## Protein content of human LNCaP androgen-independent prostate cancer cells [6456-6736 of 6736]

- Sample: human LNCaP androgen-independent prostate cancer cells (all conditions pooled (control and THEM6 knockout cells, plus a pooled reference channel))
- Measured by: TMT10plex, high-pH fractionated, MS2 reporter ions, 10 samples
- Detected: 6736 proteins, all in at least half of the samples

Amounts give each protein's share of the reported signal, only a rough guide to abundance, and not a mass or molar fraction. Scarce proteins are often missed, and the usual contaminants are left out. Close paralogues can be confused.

| gene | description | abundance (ppm) | seen in |
| --- | --- | --- | --- |
| RTN4R | Reticulon-4 receptor | 1.2 | 10/10 |
| CHD6 | Chromodomain-helicase-DNA-binding protein 6 | 1.2 | 10/10 |
| PWWP3A | PWWP domain-containing DNA repair factor 3A | 1.2 | 10/10 |
| SLC1A1 | Excitatory amino acid transporter 3 | 1.2 | 10/10 |
| TMED8 | Protein TMED8 | 1.2 | 10/10 |
| CNNM2 | Metal transporter CNNM2 | 1.2 | 10/10 |
| SPNS1 | Protein spinster homolog 1 | 1.2 | 10/10 |
| ODF2L | Protein BCAP | 1.1 | 10/10 |
| RAB30 | Ras-related protein Rab-30 | 1.1 | 10/10 |
| ZNF620 | Zinc finger protein 620 | 1.1 | 10/10 |
| ZNF579 | Zinc finger protein 579 | 1.1 | 10/10 |
| ESPL1 | Separin | 1.1 | 10/10 |
| USP37 | Ubiquitin carboxyl-terminal hydrolase 37 | 1.1 | 10/10 |
| LIPA | Lysosomal acid lipase/cholesteryl ester hydrolase | 1.1 | 10/10 |
| NXT1 | NTF2-related export protein 1 | 1.1 | 10/10 |
| PPP2R5B | Serine/threonine-protein phosphatase 2A 56 kDa regulatory subunit beta isoform | 1.1 | 10/10 |
| SNX14 | Sorting nexin-14 | 1.1 | 10/10 |
| ARHGEF40 | Rho guanine nucleotide exchange factor 40 | 1.1 | 10/10 |
| C9orf85 | Uncharacterized protein C9orf85 | 1.1 | 10/10 |
| HNF4G | Hepatocyte nuclear factor 4-gamma | 1.1 | 10/10 |
| IFT80 | Intraflagellar transport protein 80 homolog | 1.1 | 10/10 |
| MON1B | Vacuolar fusion protein MON1 homolog B | 1.1 | 10/10 |
| ARL13B | ADP-ribosylation factor-like protein 13B | 1.1 | 10/10 |
| TCEA2 | Transcription elongation factor A protein 2 | 1.1 | 10/10 |
| PIAS2 | E3 SUMO-protein ligase PIAS2 | 1.1 | 10/10 |
| RASSF5 | Ras association domain-containing protein 5 | 1.1 | 10/10 |
| PCDHB13/PCDHB16/PCDHB8 | Protocadherin beta-13 | 1.1 | 10/10 |
| VRK2 | Serine/threonine-protein kinase VRK2 | 1.1 | 10/10 |
| DBF4 | Protein DBF4 homolog A | 1.1 | 10/10 |
| FBXO5 | F-box only protein 5 | 1.1 | 10/10 |
| NDUFAF6 | NADH dehydrogenase (ubiquinone) complex I, assembly factor 6 | 1.1 | 10/10 |
| ZNF629 | Zinc finger protein 629 | 1.1 | 10/10 |
| TMX4 | Thioredoxin-related transmembrane protein 4 | 1 | 10/10 |
| LUC7L | Putative RNA-binding protein Luc7-like 1 | 1 | 10/10 |
| KTI12 | Protein KTI12 homolog | 1 | 10/10 |
| LAMA3 | Laminin subunit alpha-3 | 1 | 10/10 |
| TMEM184B | Transmembrane protein 184B | 1 | 10/10 |
| SPIRE1 | Protein spire homolog 1 | 1 | 10/10 |
| PEDS1 | Plasmanylethanolamine desaturase 1 | 1 | 10/10 |
| PABIR1 | PPP2R1A-PPP2R2A-interacting phosphatase regulator 1 | 1 | 10/10 |
| KBTBD2 | Kelch repeat and BTB domain-containing protein 2 | 1 | 10/10 |
| DPH6 | Diphthine--ammonia ligase | 1 | 10/10 |
| NR2C2AP | Nuclear receptor 2C2-associated protein | 1 | 10/10 |
| C9orf72 | Guanine nucleotide exchange factor C9orf72 | 1 | 10/10 |
| MNT | Max-binding protein MNT | 1 | 10/10 |
| HDAC10 | Polyamine deacetylase HDAC10 | 1 | 10/10 |
| PARP16 | Protein mono-ADP-ribosyltransferase PARP16 | 1 | 10/10 |
| CADM4 | Cell adhesion molecule 4 | 0.99 | 10/10 |
| RFLNB | Refilin-B | 0.99 | 10/10 |
| RGS3 | Regulator of G-protein signaling 3 | 0.99 | 10/10 |
| NET1 | Neuroepithelial cell-transforming gene 1 protein | 0.98 | 10/10 |
| MCTP2 | Multiple C2 and transmembrane domain-containing protein 2 | 0.98 | 10/10 |
| MYCBP2 | E3 ubiquitin-protein ligase MYCBP2 | 0.97 | 10/10 |
| CTNNBIP1 | Beta-catenin-interacting protein 1 | 0.97 | 10/10 |
| PLXNB3 | Plexin-B3 | 0.97 | 10/10 |
| TMC5 | Transmembrane channel-like protein 5 | 0.97 | 10/10 |
| MPND | MPN domain-containing protein | 0.96 | 10/10 |
| IFIH1 | Interferon-induced helicase C domain-containing protein 1 | 0.95 | 10/10 |
| HASPIN | Serine/threonine-protein kinase haspin | 0.95 | 10/10 |
| MTFR1 | Mitochondrial fission regulator 1 | 0.95 | 10/10 |
| ERICH1 | Glutamate-rich protein 1 | 0.93 | 10/10 |
| FGFR1OP2 | FGFR1 oncogene partner 2 | 0.93 | 10/10 |
| TMCO4 | Transmembrane and coiled-coil domain-containing protein 4 | 0.93 | 10/10 |
| DEPDC1B | DEP domain-containing protein 1B | 0.93 | 10/10 |
| CTH | Cystathionine gamma-lyase | 0.92 | 10/10 |
| METTL2A | tRNA N(3)-cytidine methyltransferase METTL2A | 0.92 | 10/10 |
| RNF166 | E3 ubiquitin-protein ligase RNF166 | 0.91 | 10/10 |
| SORL1 | Sortilin-related receptor | 0.9 | 10/10 |
| TBC1D30 | TBC1 domain family member 30 | 0.9 | 10/10 |
| LARP6 | La-related protein 6 | 0.89 | 10/10 |
| PTPRK | Receptor-type tyrosine-protein phosphatase kappa | 0.89 | 10/10 |
| DGCR6L/DGCR6 | Protein DGCR6L | 0.89 | 10/10 |
| PI4KB | Phosphatidylinositol 4-kinase beta | 0.89 | 10/10 |
| CTU1 | Cytoplasmic tRNA 2-thiolation protein 1 | 0.89 | 10/10 |
| TDRD3 | Tudor domain-containing protein 3 | 0.89 | 10/10 |
| MCM8 | DNA helicase MCM8 | 0.89 | 10/10 |
| MRPS21 | Small ribosomal subunit protein bS21m | 0.88 | 10/10 |
| USP30 | Ubiquitin carboxyl-terminal hydrolase 30 | 0.88 | 10/10 |
| ZNF362 | Zinc finger protein 362 | 0.88 | 10/10 |
| TRERF1 | Transcriptional-regulating factor 1 | 0.88 | 10/10 |
| FHIP1A | FHF complex subunit HOOK-interacting protein 1A | 0.87 | 10/10 |
| ZNF654 | Zinc finger protein 654 | 0.87 | 10/10 |
| ZFPM1 | Zinc finger protein ZFPM1 | 0.87 | 10/10 |
| ADAM22 | Disintegrin and metalloproteinase domain-containing protein 22 | 0.87 | 10/10 |
| DVL1/DVL1P1 | Segment polarity protein dishevelled homolog DVL-1 | 0.86 | 10/10 |
| SP2 | Transcription factor Sp2 | 0.86 | 10/10 |
| ZNF276 | Zinc finger protein 276 | 0.86 | 10/10 |
| PPCDC | Phosphopantothenoylcysteine decarboxylase | 0.85 | 10/10 |
| MMACHC | Cyanocobalamin reductase / alkylcobalamin dealkylase | 0.85 | 10/10 |
| APPBP2 | Amyloid protein-binding protein 2 | 0.84 | 10/10 |
| SORT1 | Sortilin | 0.84 | 10/10 |
| PODXL2 | Podocalyxin-like protein 2 | 0.84 | 10/10 |
| SALL2 | Sal-like protein 2 | 0.84 | 10/10 |
| GALNS | N-acetylgalactosamine-6-sulfatase | 0.84 | 10/10 |
| OTULIN | Ubiquitin thioesterase otulin | 0.83 | 10/10 |
| CAMK1D | Calcium/calmodulin-dependent protein kinase type 1D | 0.83 | 10/10 |
| PJA2 | E3 ubiquitin-protein ligase Praja-2 | 0.83 | 10/10 |
| ZCCHC17 | Zinc finger CCHC domain-containing protein 17 | 0.83 | 10/10 |
| B3GALT6 | Beta-1,3-galactosyltransferase 6 | 0.82 | 10/10 |
| EHBP1L1 | EH domain-binding protein 1-like protein 1 | 0.82 | 10/10 |
| SPAG1 | Sperm-associated antigen 1 | 0.81 | 10/10 |
| HYAL2 | Hyaluronidase-2 | 0.81 | 10/10 |
| EML1 | Echinoderm microtubule-associated protein-like 1 | 0.81 | 10/10 |
| C1orf210 | Type III endosome membrane protein TEMP | 0.81 | 10/10 |
| RPS6KB2 | Ribosomal protein S6 kinase beta-2 | 0.8 | 10/10 |
| HPS5 | BLOC-2 complex member HPS5 | 0.8 | 10/10 |
| BCL7C | B-cell CLL/lymphoma 7 protein family member C | 0.8 | 10/10 |
| PRIMPOL | DNA-directed primase/polymerase protein | 0.8 | 10/10 |
| CEP250 | Centrosome-associated protein CEP250 | 0.8 | 10/10 |
| MCM10 | Protein MCM10 homolog | 0.78 | 10/10 |
| ABCA7 | Phospholipid-transporting ATPase ABCA7 | 0.78 | 10/10 |
| NOL3 | Nucleolar protein 3 | 0.77 | 10/10 |
| PTPRA | Receptor-type tyrosine-protein phosphatase alpha | 0.77 | 10/10 |
| PDE4D | 3',5'-cyclic-AMP phosphodiesterase 4D | 0.76 | 10/10 |
| PLEKHN1 | Pleckstrin homology domain-containing family N member 1 | 0.76 | 10/10 |
| IL6ST | Interleukin-6 receptor subunit beta | 0.75 | 10/10 |
| ZNF791 | Zinc finger protein 791 | 0.74 | 10/10 |
| TNKS/TNKS2 | Poly [ADP-ribose] polymerase tankyrase-1 | 0.74 | 10/10 |
| OGFOD2 | 2-oxoglutarate and iron-dependent oxygenase domain-containing protein 2 | 0.74 | 10/10 |
| LRRC26 | Leucine-rich repeat-containing protein 26 | 0.74 | 10/10 |
| DEPDC5 | GATOR1 complex protein DEPDC5 | 0.74 | 10/10 |
| ANKRD39 | Ankyrin repeat domain-containing protein 39 | 0.73 | 10/10 |
| EPB41L4B | Band 4.1-like protein 4B | 0.73 | 10/10 |
| INTS6L | Integrator complex subunit 6-like | 0.73 | 10/10 |
| TMEM65 | Transmembrane protein 65 | 0.73 | 10/10 |
| ULBP2/RAET1G/RAET1L | UL16-binding protein 2 | 0.72 | 10/10 |
| IL12RB2 | Interleukin-12 receptor subunit beta-2 | 0.72 | 10/10 |
| PYGO1 | Pygopus homolog 1 | 0.72 | 10/10 |
| CEP89 | Centrosomal protein of 89 kDa | 0.72 | 10/10 |
| TENT2 | Poly(A) RNA polymerase GLD2 | 0.7 | 10/10 |
| RARA/RARG | Retinoic acid receptor alpha | 0.7 | 10/10 |
| NCBP2AS2 | Protein NCBP2AS2 | 0.7 | 10/10 |
| ZCCHC24 | Zinc finger CCHC domain-containing protein 24 | 0.69 | 10/10 |
| SPHK2 | Sphingosine kinase 2 | 0.69 | 10/10 |
| FAM107B | Protein FAM107B | 0.68 | 10/10 |
| RALGAPA2 | Ral GTPase-activating protein subunit alpha-2 | 0.68 | 10/10 |
| RNASEH1 | Ribonuclease H1 | 0.68 | 10/10 |
| ANTXR1 | Anthrax toxin receptor 1 | 0.67 | 10/10 |
| CHSY1 | Chondroitin sulfate synthase 1 | 0.67 | 10/10 |
| E4F1 | Transcription factor E4F1 | 0.67 | 10/10 |
| CHCHD10 | Coiled-coil-helix-coiled-coil-helix domain-containing protein 10, mitochondrial | 0.67 | 10/10 |
| TMC6 | Transmembrane channel-like protein 6 | 0.67 | 10/10 |
| C16orf87 | UPF0547 protein C16orf87 | 0.66 | 10/10 |
| MVB12A | Multivesicular body subunit 12A | 0.66 | 10/10 |
| PIAS1 | E3 SUMO-protein ligase PIAS1 | 0.65 | 10/10 |
| GZF1 | GDNF-inducible zinc finger protein 1 | 0.65 | 10/10 |
| ZNF773/ZNF154 | Zinc finger protein 773 | 0.65 | 10/10 |
| PPDPF | Pancreatic progenitor cell differentiation and proliferation factor | 0.65 | 10/10 |
| PPP1R15B | Protein phosphatase 1 regulatory subunit 15B | 0.65 | 10/10 |
| TTF1 | Transcription termination factor 1 | 0.64 | 10/10 |
| TSPAN13 | Tetraspanin-13 | 0.64 | 10/10 |
| EEIG1 | Early estrogen-induced gene 1 protein | 0.63 | 10/10 |
| TROAP | Tastin | 0.63 | 10/10 |
| ZFP90 | Zinc finger protein 90 homolog | 0.62 | 10/10 |
| ACSF2 | Medium-chain acyl-CoA ligase ACSF2, mitochondrial | 0.6 | 10/10 |
| LZTS2 | Leucine zipper putative tumor suppressor 2 | 0.6 | 10/10 |
| LTBP1 | Latent-transforming growth factor beta-binding protein 1 | 0.6 | 10/10 |
| RBM4B | RNA-binding protein 4B | 0.59 | 10/10 |
| GET1 | Guided entry of tail-anchored proteins factor 1 | 0.59 | 10/10 |
| GPCPD1 | Glycerophosphocholine phosphodiesterase GPCPD1 | 0.59 | 10/10 |
| ANGEL2 | Protein angel homolog 2 | 0.58 | 10/10 |
| CCNDBP1 | Cyclin-D1-binding protein 1 | 0.58 | 10/10 |
| TSPAN14 | Tetraspanin-14 | 0.58 | 10/10 |
| ZNF696 | Zinc finger protein 696 | 0.57 | 10/10 |
| CDCA7 | Cell division cycle-associated protein 7 | 0.56 | 10/10 |
| PTPN3 | Tyrosine-protein phosphatase non-receptor type 3 | 0.56 | 10/10 |
| WNK2 | Serine/threonine-protein kinase WNK2 | 0.55 | 10/10 |
| MAN2B2 | Epididymis-specific alpha-mannosidase | 0.55 | 10/10 |
| PPP1R13L | RelA-associated inhibitor | 0.54 | 10/10 |
| R3HCC1 | R3H and coiled-coil domain-containing protein 1 | 0.53 | 10/10 |
| POLE2 | DNA polymerase epsilon subunit 2 | 0.53 | 10/10 |
| NHSL1 | NHS-like protein 1 | 0.53 | 10/10 |
| CHCHD2/CHCHD2P9 | Coiled-coil-helix-coiled-coil-helix domain-containing protein 2 | 0.52 | 10/10 |
| CASKIN1 | Caskin-1 | 0.52 | 10/10 |
| FSD1L | FSD1-like protein | 0.51 | 10/10 |
| ZNF865 | Zinc finger protein 865 | 0.51 | 10/10 |
| ZBED1 | E3 SUMO-protein ligase ZBED1 | 0.51 | 10/10 |
| RXRB | Retinoic acid receptor RXR-beta | 0.51 | 10/10 |
| SNRPE | Small nuclear ribonucleoprotein E | 0.5 | 10/10 |
| DGKQ | Diacylglycerol kinase theta | 0.5 | 10/10 |
| FAM161A | Protein FAM161A | 0.5 | 10/10 |
| RABGEF1 | Rab5 GDP/GTP exchange factor | 0.5 | 10/10 |
| TTPAL | Alpha-tocopherol transfer protein-like | 0.5 | 10/10 |
| DCAF10 | DDB1- and CUL4-associated factor 10 | 0.49 | 10/10 |
| MIGA2 | Mitoguardin 2 | 0.49 | 10/10 |
| ARHGAP27 | Rho GTPase-activating protein 27 | 0.49 | 10/10 |
| CLPTM1L | Lipid scramblase CLPTM1L | 0.49 | 10/10 |
| DALRD3 | DALR anticodon-binding domain-containing protein 3 | 0.49 | 10/10 |
| PGAP2 | Acyltransferase PGAP2 | 0.49 | 10/10 |
| TUBB8 | Tubulin beta-8 chain | 0.48 | 10/10 |
| ABHD5 | 1-acylglycerol-3-phosphate O-acyltransferase ABHD5 | 0.47 | 10/10 |
| RHOC | Rho-related GTP-binding protein RhoC | 0.47 | 10/10 |
| MED28 | Mediator of RNA polymerase II transcription subunit 28 | 0.46 | 10/10 |
| FAM98C | Protein FAM98C | 0.45 | 10/10 |
| ZNF845 | Zinc finger protein 845 | 0.44 | 10/10 |
| SLC2A4RG | SLC2A4 regulator | 0.44 | 10/10 |
| TRIT1 | tRNA dimethylallyltransferase | 0.44 | 10/10 |
| TOPORS | E3 ubiquitin-protein ligase Topors | 0.44 | 10/10 |
| TTC3 | E3 ubiquitin-protein ligase TTC3 | 0.44 | 10/10 |
| MAP3K6 | Mitogen-activated protein kinase kinase kinase 6 | 0.44 | 10/10 |
| PLCG2 | 1-phosphatidylinositol 4,5-bisphosphate phosphodiesterase gamma-2 | 0.43 | 10/10 |
| FANCE | Fanconi anemia group E protein | 0.42 | 10/10 |
| TNS1 | Tensin-1 | 0.42 | 10/10 |
| PWWP2B | PWWP domain-containing protein 2B | 0.42 | 10/10 |
| ANKRD54 | Ankyrin repeat domain-containing protein 54 | 0.41 | 10/10 |
| ELF3 | ETS-related transcription factor Elf-3 | 0.41 | 10/10 |
| INPP4A | Inositol polyphosphate-4-phosphatase type I A | 0.41 | 10/10 |
| THAP4 | Peroxynitrite isomerase THAP4 | 0.41 | 10/10 |
| LIPT2 | Octanoyl-[acyl-carrier-protein]:protein N-octanoyltransferase LIPT2, mitochondrial | 0.41 | 10/10 |
| METTL25B | Methyltransferase-like protein 25B | 0.41 | 10/10 |
| LAMTOR4 | Ragulator complex protein LAMTOR4 | 0.4 | 10/10 |
| DST | Dystonin | 0.39 | 10/10 |
| PLPP6 | Polyisoprenoid diphosphate/phosphate phosphohydrolase PLPP6 | 0.39 | 10/10 |
| PRKAA2 | 5'-AMP-activated protein kinase catalytic subunit alpha-2 | 0.39 | 10/10 |
| SUPT20H | Transcription factor SPT20 homolog | 0.39 | 10/10 |
| ELP5 | Elongator complex protein 5 | 0.38 | 10/10 |
| MED13 | Mediator of RNA polymerase II transcription subunit 13 | 0.37 | 10/10 |
| RSAD1 | Radical S-adenosyl methionine domain-containing protein 1, mitochondrial | 0.37 | 10/10 |
| SENP6 | Sentrin-specific protease 6 | 0.36 | 10/10 |
| HSPG2 | Basement membrane-specific heparan sulfate proteoglycan core protein | 0.36 | 10/10 |
| SLC30A6 | Zinc transporter 6 | 0.36 | 10/10 |
| EVL | Ena/VASP-like protein | 0.35 | 10/10 |
| ZNF33B/ZNF33A | Zinc finger protein 33B | 0.35 | 10/10 |
| YJU2B | Probable splicing factor YJU2B | 0.35 | 10/10 |
| KHNYN | Protein KHNYN | 0.35 | 10/10 |
| FANCF | Fanconi anemia group F protein | 0.34 | 10/10 |
| TFDP1 | Transcription factor Dp-1 | 0.34 | 10/10 |
| VKORC1L1 | Vitamin K epoxide reductase complex subunit 1-like protein 1 | 0.33 | 10/10 |
| CSAD | Cysteine sulfinic acid decarboxylase | 0.33 | 10/10 |
| ZBTB43 | Zinc finger and BTB domain-containing protein 43 | 0.32 | 10/10 |
| GRB7 | Growth factor receptor-bound protein 7 | 0.29 | 10/10 |
| CELF2 | CUGBP Elav-like family member 2 | 0.27 | 10/10 |
| TFDP2 | Transcription factor Dp-2 | 0.27 | 10/10 |
| HEMK2 | Methyltransferase HEMK2 | 0.26 | 10/10 |
| TRPM7 | Transient receptor potential cation channel subfamily M member 7 | 0.25 | 10/10 |
| MED9 | Mediator of RNA polymerase II transcription subunit 9 | 0.25 | 10/10 |
| UGT1A3/UGT1A6/UGT1A8/… | UDP-glucuronosyltransferase 1A3 | 0.25 | 10/10 |
| ZNF467 | Zinc finger protein 467 | 0.24 | 10/10 |
| RAD54B | DNA repair and recombination protein RAD54B | 0.23 | 10/10 |
| ZBTB40 | Zinc finger and BTB domain-containing protein 40 | 0.22 | 10/10 |
| MAP3K7 | Mitogen-activated protein kinase kinase kinase 7 | 0.21 | 10/10 |
| RABL2B/RABL2A | Rab-like protein 2B | 0.21 | 10/10 |
| ATG13 | Autophagy-related protein 13 | 0.21 | 10/10 |
| RGL2 | Ral guanine nucleotide dissociation stimulator-like 2 | 0.2 | 10/10 |
| CYSRT1 | Cysteine-rich tail protein 1 | 0.2 | 10/10 |
| PBX1/PBX3/PBX4 | Pre-B-cell leukemia transcription factor 1 | 0.2 | 10/10 |
| ANAPC16 | Anaphase-promoting complex subunit 16 | 0.2 | 10/10 |
| NSUN3 | tRNA (cytosine(34)-C(5))-methyltransferase, mitochondrial | 0.2 | 10/10 |
| ATP11B | Phospholipid-transporting ATPase IF | 0.2 | 10/10 |
| TRIM27 | Zinc finger protein RFP | 0.19 | 10/10 |
| C6orf132 | Uncharacterized protein C6orf132 | 0.19 | 10/10 |
| ALG1 | Chitobiosyldiphosphodolichol beta-mannosyltransferase | 0.18 | 10/10 |
| JMJD7/PLA2G4B | Bifunctional peptidase and (3S)-lysyl hydroxylase JMJD7 | 0.18 | 10/10 |
| CGNL1 | Cingulin-like protein 1 | 0.18 | 10/10 |
| HACE1 | E3 ubiquitin-protein ligase HACE1 | 0.17 | 10/10 |
| MFSD5 | Molybdate-anion transporter | 0.17 | 10/10 |
| TTL | Tubulin--tyrosine ligase | 0.16 | 10/10 |
| ZNF652 | Zinc finger protein 652 | 0.16 | 10/10 |
| TMEM39A | Transmembrane protein 39A | 0.16 | 10/10 |
| RNF13 | E3 ubiquitin-protein ligase RNF13 | 0.15 | 10/10 |
| PYGO2 | Pygopus homolog 2 | 0.15 | 10/10 |
| VPS13B | Intermembrane lipid transfer protein VPS13B | 0.15 | 10/10 |
| SNX16 | Sorting nexin-16 | 0.14 | 10/10 |
| FBXO44 | F-box only protein 44 | 0.13 | 10/10 |
| EPS8 | Epidermal growth factor receptor kinase substrate 8 | 0.13 | 10/10 |
| ANKRD52 | Serine/threonine-protein phosphatase 6 regulatory ankyrin repeat subunit C | 0.12 | 10/10 |
| XRCC3 | DNA repair protein XRCC3 | 0.12 | 10/10 |
| UGT8 | 2-hydroxyacylsphingosine 1-beta-galactosyltransferase | 0.11 | 10/10 |
| LPCAT2 | Lysophosphatidylcholine acyltransferase 2 | 0.11 | 10/10 |
| OSCP1 | Protein OSCP1 | 0.11 | 10/10 |
| SEC61G | Protein transport protein Sec61 subunit gamma | 0.11 | 10/10 |
| PRMT9 | Protein arginine N-methyltransferase 9 | 0.11 | 10/10 |
| UBE3B | Ubiquitin-protein ligase E3B | 0.1 | 10/10 |
| RCBTB1 | RCC1 and BTB domain-containing protein 1 | 0.099 | 10/10 |
| HLA-A | HLA class I histocompatibility antigen, A alpha chain | 0.083 | 10/10 |
| ZDHHC12 | Palmitoyltransferase ZDHHC12 | 0.069 | 10/10 |
| GTF2IRD1 | General transcription factor II-I repeat domain-containing protein 1 | 0.059 | 10/10 |
| USP32/USP6 | Ubiquitin carboxyl-terminal hydrolase 32 | 0.056 | 10/10 |
| SLC25A42 | Mitochondrial coenzyme A transporter SLC25A42 | 0.044 | 9/10 |
| TBC1D2B | TBC1 domain family member 2B | 0.039 | 10/10 |
| BAP1 | Ubiquitin carboxyl-terminal hydrolase BAP1 | 0.038 | 9/10 |